**rCG_62637 RCG62637, isoform CRA_a in Rattus norvegicus**

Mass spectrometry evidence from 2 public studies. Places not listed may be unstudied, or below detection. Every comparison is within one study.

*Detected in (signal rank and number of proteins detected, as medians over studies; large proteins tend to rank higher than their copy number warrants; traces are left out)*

• cardiomyocytes	#1200 of 4000 (1 study)
• cerebellar white matter	#1400 of 4900 (1 study)
• cerebellum molecular layer	#1700 of 5100 (1 study)